# sbp (Sulfate-binding protein) in Escherichia coli

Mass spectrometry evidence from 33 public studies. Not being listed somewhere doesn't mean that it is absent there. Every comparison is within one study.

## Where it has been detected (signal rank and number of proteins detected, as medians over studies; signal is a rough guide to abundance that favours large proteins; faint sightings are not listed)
adhered cells — no. 450 of 950 (1 study)
cultured cells — no. 770 of 1900 (28 studies, middle half 410 to 1200)
biofilm — no. 1100 of 2500 (1 study)

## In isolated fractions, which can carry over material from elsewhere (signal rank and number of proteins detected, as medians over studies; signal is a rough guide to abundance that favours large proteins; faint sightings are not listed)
cultured cells, extracellular vesicles — no. 160 of 580 (1 study)
culture medium (Escherichia phage lambda with Escherichia coli) — no. 380 of 1500 (1 study)
cultured cells, insoluble fraction — no. 450 of 2100 (1 study)

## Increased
Escherichia coli K-12 cells | editing-deficient IleRS vs wild-type IleRS, both with clpB deletion and valine added | 2× (n=4)
Escherichia coli K-12 cells | valine added vs no addition, editing-deficient IleRS with clpB deletion | 2.2× (n=4)
Escherichia coli K-12 cells | norvaline added vs no addition, editing-deficient IleRS with clpB deletion | 1.7× (n=4)
Escherichia coli K-12 cells | valine added vs no addition, editing-deficient IleRS | 2.1× (n=4)
Escherichia coli K-12 cells | norvaline added vs no addition, editing-deficient IleRS | 2.1× (n=4)
Escherichia coli K-12 MG1655 cells grown in MOPS glucose minimal medium | fur deletion vs wild type, aerobic growth | 1.8× (n=3)
Escherichia coli K-12 MG1655 cells grown in MOPS glucose minimal medium | aerobic vs anaerobic growth, wild type | 2.6× (n=3)
Escherichia coli K-12 DH5α cells grown in M9LB medium | early stationary phase vs exponential phase | 2.6× (n=3)
Escherichia coli ATCC 25922 cells grown in LB to early stationary phase | corramycin (0.125x MIC) vs DMSO | 1.6× (n=4)

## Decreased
Escherichia coli W3110 Δrha cells carrying a rhamnose-inducible expression vector, grown in LB | periplasmic hGH production (OmpA signal peptide) vs empty vector | quantified only in empty vector (n=3)
Escherichia coli W3110 Δrha cells carrying a rhamnose-inducible expression vector, grown in LB | periplasmic hGH production (PhoA signal peptide) vs empty vector | quantified only in empty vector (n=3)
uropathogenic Escherichia coli CFT073 cells grown in MOPS glucose minimal medium | fur ryhB double deletion vs wild type, anaerobic growth | 2.4× (n=3)
Escherichia coli K-12 MG1655 cells grown in MOPS glucose minimal medium | fur deletion vs wild type, anaerobic growth | 1.5× (n=3)
Escherichia coli K-12 cells growing in LB | 90 min outgrowth vs stationary phase (0 min) | 2.7× (n=2)
Escherichia coli K-12 DH5α cells grown in M9LB medium | exponential phase vs lag phase | 1.8× (n=3)
OOPS interphase (protein-RNA adducts) from UV-cross-linked Escherichia coli K-12 DH5α cells grown in M9LB medium | exponential phase vs lag phase | 2× (n=3)
Escherichia coli ATCC 25922 grown to early stationary phase in Mueller-Hinton broth | nitroxoline-resistant mutant M1 vs wild type | 1.7× (n=4)
Escherichia coli ATCC 25922 grown to early stationary phase in Mueller-Hinton broth | nitroxoline-resistant mutant M7 vs wild type | 3× (n=4)
Escherichia coli K-12 MG1655 cultures | lon E240K suppressor vs rnpA49 parent, both at 30 C | 1.5× (n=2)
Escherichia coli K-12 MG1655 cultures | lon E240K suppressor vs rnpA49 parent, both at 40 C | 1.4× (n=2)
Escherichia coli K-12 MG1655 cultures in minimal medium | 0.95 mM glyphosate from start (chronic) vs vehicle control | 1.5× (n=3)
Escherichia coli BW25113 cells grown in M9 minimal medium | argR deletion vs wild type, both in glucose plus L-arginine | 2.8× (n=3)
Escherichia coli BW25113 cells grown in M9 minimal medium | glucose plus casamino acids vs glucose only, wild type | 3.5× (n=3)
Escherichia coli cells grown in M9 minimal medium | glucose plus casamino acids vs glucose only, strain LY177 | 3.2× (n=3)
engineered E. coli strain MX203 cultures | 0.05 mM IPTG vs no IPTG, phaB plasmid | 2.3× (n=3)
engineered E. coli strain MX203 cultures | 0.5 mM IPTG vs no IPTG, phaB plasmid | 1.9× (n=3)